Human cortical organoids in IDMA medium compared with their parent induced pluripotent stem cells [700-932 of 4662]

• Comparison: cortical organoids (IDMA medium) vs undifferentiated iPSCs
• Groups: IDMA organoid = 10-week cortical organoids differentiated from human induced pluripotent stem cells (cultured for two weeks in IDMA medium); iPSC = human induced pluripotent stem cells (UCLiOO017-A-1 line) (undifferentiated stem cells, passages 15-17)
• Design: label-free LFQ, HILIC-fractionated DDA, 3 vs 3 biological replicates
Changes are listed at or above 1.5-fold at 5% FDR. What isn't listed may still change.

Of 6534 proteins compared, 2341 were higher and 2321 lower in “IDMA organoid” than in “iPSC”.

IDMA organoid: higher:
Protein NipSnap homolog 2 (NIPSNAP2) [O75323]: 12x, 3/3 agree; Vimentin (VIM) [P08670]: 12x, 3/3 agree; Reticulon-4 (RTN4) [Q9NQC3]: 11x, 3/3 agree; Mitochondrial glutamate carrier 1 (SLC25A22) [Q9H936]: 11x, 3/3 agree; Rho guanine nucleotide exchange factor 12 (ARHGEF12) [Q9NZN5]: 11x, 3/3 agree; Guanine nucleotide exchange factor DBS (MCF2L) [O15068]: 11x, 3/3 agree; Acid ceramidase (ASAH1) [Q13510]: 11x, 3/3 agree; Glutamine amidotransferase-like class 1 domain-containing protein 1 (GATD1) [Q8NB37]: 11x, 3/3 agree; Adenylyl cyclase-associated protein 2 (CAP2) [P40123]: 11x, 3/3 agree; Adenylate kinase isoenzyme 1 (AK1) [P00568]: 11x, 3/3 agree; Protein deacetylase HDAC6 (HDAC6) [Q9UBN7]: 11x, 3/3 agree; UPF0598 protein C8orf82 (C8orf82) [Q6P1X6]: 11x, 3/3 agree; Tripartite motif-containing protein 2 (TRIM2) [Q9C040]: 10x, 3/3 agree.
MAP kinase-activating death domain protein (MADD) [Q8WXG6]: 10x, 3/3 agree; Transmembrane emp24 domain-containing protein 7 (TMED7/TICAM2) [Q9Y3B3]: 10x, 3/3 agree; 14-3-3 protein theta (YWHAQ) [P27348]: 10x, 3/3 agree; SEC14 domain and spectrin repeat-containing protein 1 (SESTD1) [Q86VW0]: 10x, 3/3 agree; Disheveled-associated activator of morphogenesis 1 (DAAM1) [Q9Y4D1]: 10x, 3/3 agree; SLIT-ROBO Rho GTPase-activating protein 2 (SRGAP2) [O75044]: 10x, 3/3 agree; Protein KIBRA (WWC1) [Q8IX03]: 10x, 3/3 agree; Neurobeachin (NBEA) [Q8NFP9]: 9.9x, 3/3 agree; RUS family member 1 (RUSF1) [Q96GQ5]: 9.9x, 3/3 agree; E3 ubiquitin-protein ligase TRIM36 (TRIM36) [Q9NQ86]: 9.9x, 3/3 agree; Ras-related C3 botulinum toxin substrate 1 (RAC1/RAC2) [P63000]: 9.8x, 3/3 agree; Dihydropyrimidinase-related protein 2 (DPYSL2) [Q16555]: 9.8x, 3/3 agree; Kinesin-like protein KIF3B (KIF3B) [O15066]: 9.7x, 3/3 agree.
Huntingtin-interacting protein 1-related protein (HIP1R) [O75146]: 9.7x, 3/3 agree; Amine oxidase [flavin-containing] A (MAOA) [P21397]: 9.6x, 3/3 agree; ADP-ribose glycohydrolase MACROD1 (MACROD1) [Q9BQ69]: 9.6x, 3/3 agree; Prostamide/prostaglandin F synthase (PRXL2B) [Q8TBF2]: 9.6x, 3/3 agree; Formin-like protein 2 (FMNL2) [Q96PY5]: 9.6x, 3/3 agree; Brain acid soluble protein 1 (BASP1) [P80723]: 9.5x, 3/3 agree; AP-2 complex subunit alpha-2 (AP2A2) [O94973]: 9.5x, 3/3 agree; Phospholipid phosphatase-related protein type 3 (PLPPR3) [Q6T4P5]: 9.5x, 3/3 agree; Methyl-CpG-binding protein 2 (MECP2) [P51608]: 9.4x, 3/3 agree; Cathepsin B (CTSB) [P07858]: 9.4x, 3/3 agree; Proto-oncogene tyrosine-protein kinase Src (SRC) [P12931]: 9.4x, 3/3 agree; Sodium/potassium-transporting ATPase subunit beta-1 (ATP1B1) [P05026]: 9.4x, 3/3 agree; Isocitrate dehydrogenase [NADP], mitochondrial (IDH2) [P48735]: 9.3x, 3/3 agree.
Tubulin beta-3 chain (TUBB3) [Q13509]: 9.2x, 3/3 agree; Platelet-activating factor acetylhydrolase IB subunit alpha1 (PAFAH1B3) [Q15102]: 9.1x, 3/3 agree; Ras-related protein Rab-12 (RAB12) [Q6IQ22]: 9.1x, 3/3 agree; ELAV-like protein 2 (ELAVL2) [Q12926]: 9x, 3/3 agree; Lysine-specific demethylase PHF2 (PHF2) [O75151]: 9x, 3/3 agree; Neogenin (NEO1) [Q92859]: 8.9x, 3/3 agree; ATP-dependent (S)-NAD(P)H-hydrate dehydratase (NAXD) [Q8IW45]: 8.9x, 3/3 agree; Plexin-A1 (PLXNA1) [Q9UIW2]: 8.9x, 3/3 agree; Calcium/calmodulin-dependent protein kinase type 1D (CAMK1D) [Q8IU85]: 8.8x, 3/3 agree; Transcriptional regulator protein Pur-beta (PURB) [Q96QR8]: 8.8x, 3/3 agree; Cell adhesion molecule 4 (CADM4) [Q8NFZ8]: 8.8x, 3/3 agree; Glycerol kinase (GK/GK3) [P32189]: 8.8x, 3/3 agree; Nebulette (NEBL) [O76041]: 8.7x, 3/3 agree.
Liprin-alpha-2 (PPFIA2) [O75334]: 8.7x, 3/3 agree; Omega-amidase NIT2 (NIT2) [Q9NQR4]: 8.7x, 3/3 agree; Thioredoxin-related transmembrane protein 4 (TMX4) [Q9H1E5]: 8.7x, 3/3 agree; Actin-binding protein WASF3 (WASF3) [Q9UPY6]: 8.6x, 3/3 agree; NADH dehydrogenase [ubiquinone] 1 alpha subcomplex subunit 11 (NDUFA11) [Q86Y39]: 8.6x, 3/3 agree; Methylsterol monooxygenase 1 (MSMO1) [Q15800]: 8.4x, 3/3 agree; Lysosome-associated membrane glycoprotein 2 (LAMP2) [P13473]: 8.4x, 3/3 agree.

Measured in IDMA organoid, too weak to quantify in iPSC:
Arf-GAP with GTPase, ANK repeat and PH domain-containing protein 2 (AGAP2) [Q99490]: 3/3 replicates; ELAV-like protein 4 (ELAVL4) [P26378]: 3/3 replicates; Kalirin (KALRN) [O60229]: 3/3 replicates; POU domain, class 3, transcription factor 2 (POU3F2) [P20265]: 3/3 replicates; Thrombospondin type-1 domain-containing protein 7A (THSD7A) [Q9UPZ6]: 3/3 replicates; Tectonin beta-propeller repeat-containing protein 1 (TECPR1) [Q7Z6L1]: 3/3 replicates; ADP-ribose glycohydrolase MACROD2 (MACROD2) [A1Z1Q3]: 3/3 replicates; Monoglyceride lipase (MGLL) [Q99685]: 3/3 replicates; Glutathione S-transferase 3, mitochondrial (MGST3) [O14880]: 3/3 replicates; GTP-binding protein Di-Ras2 (DIRAS2) [Q96HU8]: 3/3 replicates; Serine/threonine-protein kinase PAK 5 (PAK5) [Q9P286]: 3/3 replicates; Iduronate 2-sulfatase (IDS) [P22304]: 3/3 replicates; Uncharacterized protein KIAA0513 (KIAA0513) [O60268]: 3/3 replicates; Protocadherin-17 (PCDH17) [O14917]: 3/3 replicates; Netrin receptor DCC (DCC) [P43146]: 3/3 replicates; Ephrin type-A receptor 4 (EPHA4) [P54764]: 3/3 replicates; Protocadherin-16 (DCHS1) [Q96JQ0]: 3/3 replicates; Complex III assembly factor LYRM7 (LYRM7) [Q5U5X0]: 3/3 replicates; NADP-dependent malic enzyme, mitochondrial (ME3) [Q16798]: 3/3 replicates; Alpha-2A adrenergic receptor (ADRA2A) [P08913]: 3/3 replicates; Neutral amino acid transporter A (SLC1A4) [P43007]: 3/3 replicates; Multivesicular body subunit 12B (MVB12B) [Q9H7P6]: 3/3 replicates; GTP-binding protein Di-Ras1 (DIRAS1) [O95057]: 3/3 replicates; Complement C1q tumor necrosis factor-related protein 4 (C1QTNF4) [Q9BXJ3]: 3/3 replicates.
Ras-related protein Rab-9B (RAB9B) [Q9NP90]: 3/3 replicates; DOMON domain-containing protein FRRS1L (FRRS1L) [Q9P0K9]: 3/3 replicates; Oxysterol-binding protein-related protein 6 (OSBPL6) [Q9BZF3]: 3/3 replicates; Stearoyl-CoA desaturase 5 (SCD5) [Q86SK9]: 3/3 replicates; Probable E3 ubiquitin-protein ligase DTX3 (DTX3) [Q8N9I9]: 3/3 replicates; Cytoplasmic phosphatidylinositol transfer protein 1 (PITPNC1) [Q9UKF7]: 3/3 replicates; Clavesin-1 (CLVS1) [Q8IUQ0]: 3/3 replicates; Protein spire homolog 1 (SPIRE1) [Q08AE8]: 3/3 replicates; Serine/threonine-protein kinase LMTK3 (LMTK3) [Q96Q04]: 3/3 replicates; Phospholipid transfer protein C2CD2L (C2CD2L) [O14523]: 3/3 replicates; Glutamate receptor ionotropic, kainate 3 (GRIK3) [Q13003]: 3/3 replicates; G protein-regulated inducer of neurite outgrowth 3 (GPRIN3) [Q6ZVF9]: 3/3 replicates; Contactin-associated protein 1 (CNTNAP1) [P78357]: 3/3 replicates; Arf-GAP with dual PH domain-containing protein 1 (ADAP1) [O75689]: 3/3 replicates; Glutamate receptor 3 (GRIA3) [P42263]: 3/3 replicates; Ryanodine receptor 2 (RYR2) [Q92736]: 3/3 replicates; Ubiquitin/ISG15-conjugating enzyme E2 L6 (UBE2L6) [O14933]: 3/3 replicates; Cyclin-dependent kinase inhibitor 1B (CDKN1B) [P46527]: 3/3 replicates; Serine/threonine-protein kinase 32C (STK32C) [Q86UX6]: 3/3 replicates; Synaptogyrin-3 (SYNGR3) [O43761]: 3/3 replicates; Bone morphogenetic protein receptor type-2 (BMPR2) [Q13873]: 3/3 replicates; Calretinin (CALB2) [P22676]: 3/3 replicates; Semaphorin-3C (SEMA3C) [Q99985]: 3/3 replicates; NADH dehydrogenase [ubiquinone] 1 beta subcomplex subunit 3 (NDUFB3) [O43676]: 3/3 replicates.
Repulsive guidance molecule A (RGMA) [Q96B86]: 3/3 replicates; Synaptotagmin-11 (SYT11) [Q9BT88]: 3/3 replicates; Gamma-aminobutyric acid type B receptor subunit 1 (GABBR1) [Q9UBS5]: 3/3 replicates; Prickle-like protein 2 (PRICKLE2) [Q7Z3G6]: 3/3 replicates; PEX5-related protein (PEX5L) [Q8IYB4]: 3/3 replicates; Protein EFR3 homolog B (EFR3B) [Q9Y2G0]: 3/3 replicates; Sodium channel protein type 2 subunit alpha (SCN2A) [Q99250]: 3/3 replicates; Chromobox protein homolog 8 (CBX8) [Q9HC52]: 3/3 replicates; Receptor expression-enhancing protein 1 (REEP1) [Q9H902]: 3/3 replicates; Metallophosphoesterase MPPED2 (MPPED2) [Q15777]: 3/3 replicates.

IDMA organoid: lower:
SWI/SNF complex subunit SMARCC1 (SMARCC1) [Q92922]: 12x, 3/3 agree; Bromodomain-containing protein 7 (BRD7) [Q9NPI1]: 12x, 3/3 agree; Integrator complex subunit 1 (INTS1) [Q8N201]: 12x, 3/3 agree; Protein Daple (CCDC88C) [Q9P219]: 12x, 3/3 agree; Na(+)/H(+) exchange regulatory cofactor NHE-RF1 (NHERF1) [O14745]: 12x, 3/3 agree; pre-rRNA 2'-O-ribose RNA methyltransferase FTSJ3 (FTSJ3) [Q8IY81]: 12x, 3/3 agree; Serpin H1 (SERPINH1) [P50454]: 12x, 3/3 agree; Transcription factor BTF3 (BTF3) [P20290]: 12x, 3/3 agree; Ribosome biogenesis protein BRX1 homolog (BRIX1) [Q8TDN6]: 12x, 3/3 agree; Inositol 1,4,5-trisphosphate-gated calcium channel ITPR3 (ITPR3) [Q14573]: 12x, 2/2 agree; Actin, alpha cardiac muscle 1 (ACTC1) [P68032]: 12x, 2/2 agree; Pseudouridylate synthase 1 homolog (PUS1) [Q9Y606]: 12x, 3/3 agree; Suppressor of SWI4 1 homolog (PPAN) [Q9NQ55]: 12x, 3/3 agree; RNA exonuclease 4 (REXO4) [Q9GZR2]: 11x, 3/3 agree.
DNA (cytosine-5)-methyltransferase 1 (DNMT1) [P26358]: 11x, 3/3 agree; WD repeat and coiled-coil-containing protein (WDCP) [Q9H6R7]: 11x, 3/3 agree; U3 small nucleolar RNA-associated protein 18 homolog (UTP18) [Q9Y5J1]: 11x, 3/3 agree; Matrix metalloproteinase-14 (MMP14) [P50281]: 11x, 2/2 agree; Zinc phosphodiesterase ELAC protein 2 (ELAC2) [Q9BQ52]: 11x, 3/3 agree; DNA-directed RNA polymerase III subunit RPC1 (POLR3A) [O14802]: 11x, 3/3 agree; Myosin light polypeptide 6 (MYL6) [P60660]: 11x, 3/3 agree; Activating transcription factor 7-interacting protein 1 (ATF7IP) [Q6VMQ6]: 11x, 2/2 agree; Dual E2 ubiquitin-conjugating enzyme/E3 ubiquitin-protein ligase BIRC6 (BIRC6) [Q9NR09]: 11x, 3/3 agree; Metastasis-associated protein MTA3 (MTA3) [Q9BTC8]: 11x, 3/3 agree; AT-rich interactive domain-containing protein 2 (ARID2) [Q68CP9]: 11x, 3/3 agree; Filamin-A (FLNA) [P21333]: 11x, 3/3 agree; tRNA N(3)-cytidine methyltransferase METTL2B (METTL2B) [Q6P1Q9]: 11x, 3/3 agree; Pseudouridylate synthase RPUSD2 (RPUSD2) [Q8IZ73]: 11x, 3/3 agree.
Ribosome biogenesis protein BOP1 (BOP1) [Q14137]: 11x, 3/3 agree; BAG family molecular chaperone regulator 3 (BAG3) [O95817]: 11x, 3/3 agree; Ceramide synthase 2 (CERS2) [Q96G23]: 11x, 2/2 agree; Apolipoprotein E (APOE) [P02649]: 11x, 3/3 agree; Bystin (BYSL) [Q13895]: 11x, 3/3 agree; Zinc finger protein 644 (ZNF644) [Q9H582]: 11x, 2/2 agree; Epidermal growth factor receptor substrate 15 (EPS15) [P42566]: 10x, 3/3 agree; U3 small nucleolar RNA-associated protein 15 homolog (UTP15) [Q8TED0]: 10x, 3/3 agree; 5'-nucleotidase domain-containing protein 1 (NT5DC1) [Q5TFE4]: 10x, 3/3 agree; Paxillin (PXN) [P49023]: 10x, 3/3 agree; Band 4.1-like protein 2 (EPB41L2) [O43491]: 10x, 3/3 agree; Liprin-beta-1 (PPFIBP1) [Q86W92]: 10x, 3/3 agree; tRNA (guanine(27)-N(2))-dimethyltransferase (TRMT1L) [Q7Z2T5]: 10x, 3/3 agree; PHD finger protein 23 (PHF23) [Q9BUL5]: 10x, 2/2 agree.
U3 small nucleolar RNA-associated protein NOL7 (NOL7) [Q9UMY1]: 10x, 3/3 agree; U3 small nucleolar ribonucleoprotein protein IMP4 (IMP4) [Q96G21]: 10x, 3/3 agree; Protein RCC2 (RCC2) [Q9P258]: 10x, 3/3 agree; Translation initiation factor eIF2 assembly protein (CDC123) [O75794]: 10x, 3/3 agree; Protein CASC3 (CASC3) [O15234]: 10x, 2/2 agree; Ribonucleoprotein PTB-binding 1 (RAVER1) [Q8IY67]: 10x, 3/3 agree; Pre-mRNA cleavage complex 2 protein Pcf11 (PCF11) [O94913]: 10x, 3/3 agree; Zinc finger CCCH domain-containing protein 15 (ZC3H15) [Q8WU90]: 10x, 3/3 agree; Protein transport protein Sec24D (SEC24D) [O94855]: 9.9x, 3/3 agree; Histone chaperone ASF1A (ASF1A) [Q9Y294]: 9.9x, 3/3 agree; Mediator of DNA damage checkpoint protein 1 (MDC1) [Q14676]: 9.8x, 3/3 agree; E1A-binding protein p400 (EP400) [Q96L91]: 9.6x, 3/3 agree; DNA polymerase alpha subunit B (POLA2) [Q14181]: 9.6x, 3/3 agree; Katanin p60 ATPase-containing subunit A1 (KATNA1) [O75449]: 9.5x, 2/2 agree.
Zinc finger protein 462 (ZNF462) [Q96JM2]: 9.5x, 3/3 agree; Arf-GAP with SH3 domain, ANK repeat and PH domain-containing protein 3 (ASAP3) [Q8TDY4]: 9.5x, 2/2 agree.

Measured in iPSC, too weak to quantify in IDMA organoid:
Heme oxygenase 1 (HMOX1) [P09601]: 3/3 replicates; Zinc finger protein 106 (ZNF106) [Q9H2Y7]: 3/3 replicates; Ubiquitin carboxyl-terminal hydrolase 36 (USP36) [Q9P275]: 3/3 replicates; Aminoacylase-1 (ACY1) [Q03154]: 3/3 replicates; Protein ECT2 (ECT2) [Q9H8V3]: 3/3 replicates; Reticulocalbin-3 (RCN3) [Q96D15]: 3/3 replicates; 4-hydroxyphenylpyruvate dioxygenase-like protein (HPDL) [Q96IR7]: 3/3 replicates; Methylosome subunit pICln (CLNS1A) [P54105]: 3/3 replicates; cGMP-specific 3',5'-cyclic phosphodiesterase (PDE5A) [O76074]: 3/3 replicates; Grainyhead-like protein 2 homolog (GRHL2) [Q6ISB3]: 3/3 replicates; FRAS1-related extracellular matrix protein 2 (FREM2) [Q5SZK8]: 3/3 replicates; Protein SCAF11 (SCAF11) [Q99590]: 3/3 replicates; Rab11 family-interacting protein 1 (RAB11FIP1) [Q6WKZ4]: 3/3 replicates; Testin (TES) [Q9UGI8]: 3/3 replicates; Periplakin (PPL) [O60437]: 3/3 replicates; Secreted frizzled-related protein 2 (SFRP2) [Q96HF1]: 3/3 replicates; Villin-1 (VIL1) [P09327]: 3/3 replicates; Myosin regulatory light polypeptide 9 (MYL9) [P24844]: 3/3 replicates; Mitochondrial genome maintenance exonuclease 1 (MGME1) [Q9BQP7]: 3/3 replicates; Non-structural maintenance of chromosomes element 4 homolog A (NSMCE4A) [Q9NXX6]: 3/3 replicates; Annexin A4 (ANXA4) [P09525]: 3/3 replicates; Galanin peptides (GAL) [P22466]: 3/3 replicates; Zinc fingers and homeoboxes protein 2 (ZHX2) [Q9Y6X8]: 3/3 replicates; Xaa-Pro aminopeptidase 3 (XPNPEP3) [Q9NQH7]: 3/3 replicates; Protein zwilch homolog (ZWILCH) [Q9H900]: 3/3 replicates; Uncharacterized protein KIAA1671 (KIAA1671) [Q9BY89]: 3/3 replicates.
Histone-lysine N-methyltransferase, H3 lysine-36 specific (NSD1) [Q96L73]: 3/3 replicates; Zinc finger and SCAN domain-containing protein 10 (ZSCAN10) [Q96SZ4]: 3/3 replicates; Peptidyl-prolyl cis-trans isomerase FKBP11 (FKBP11) [Q9NYL4]: 3/3 replicates; Serine/threonine-protein phosphatase 2A 65 kDa regulatory subunit A beta isoform (PPP2R1B) [P30154]: 3/3 replicates; SH3 domain-binding protein 1 (SH3BP1) [Q9Y3L3]: 3/3 replicates; DNA replication complex GINS protein PSF3 (GINS3) [Q9BRX5]: 3/3 replicates; Transcription termination factor 2 (TTF2) [Q9UNY4]: 3/3 replicates; Protein S100-A11 (S100A11) [P31949]: 3/3 replicates; Genetic suppressor element 1 (GSE1) [Q14687]: 3/3 replicates; Secretory carrier-associated membrane protein 2 (SCAMP2) [O15127]: 3/3 replicates; 28S rRNA (uridine-N(3))-methyltransferase (SPOUT1) [Q5T280]: 3/3 replicates; Integrin alpha-5 (ITGA5) [P08648]: 3/3 replicates; Leukocyte elastase inhibitor (SERPINB1) [P30740]: 3/3 replicates; Kunitz-type protease inhibitor 1 (SPINT1) [O43278]: 3/3 replicates; Beta/gamma crystallin domain-containing protein 1 (CRYBG1) [Q9Y4K1]: 3/3 replicates; Metal cation symporter ZIP14 (SLC39A14) [Q15043]: 3/3 replicates; Transcription factor 12 (TCF12) [Q99081]: 3/3 replicates; Sister chromatid cohesion protein DCC1 (DSCC1) [Q9BVC3]: 3/3 replicates; Ras-related protein Rab-34 (RAB34) [Q9BZG1]: 3/3 replicates; Microtubule cross-linking factor 1 (MTCL1) [Q9Y4B5]: 3/3 replicates; DNA replication complex GINS protein PSF1 (GINS1) [Q14691]: 3/3 replicates; tRNA (guanine-N(7)-)-methyltransferase (METTL1) [Q9UBP6]: 3/3 replicates; Vesicle-associated membrane protein 8 (VAMP8) [Q9BV40]: 3/3 replicates; Filamin-binding LIM protein 1 (FBLIM1) [Q8WUP2]: 3/3 replicates; Cathepsin L2 (CTSV) [O60911]: 3/3 replicates; Breast cancer type 2 susceptibility protein (BRCA2) [P51587]: 3/3 replicates.
Sulfhydryl oxidase 1 (QSOX1) [O00391]: 3/3 replicates; BAR/IMD domain-containing adapter protein 2-like 1 (BAIAP2L1) [Q9UHR4]: 3/3 replicates; Leucine-rich repeat and calponin homology domain-containing protein 4 (LRCH4) [O75427]: 3/3 replicates; BEN domain-containing protein 3 (BEND3) [Q5T5X7]: 3/3 replicates; NF-kappa-B-activating protein (NKAP) [Q8N5F7]: 3/3 replicates; Collagen alpha-1(XIV) chain (COL14A1) [Q05707]: 3/3 replicates.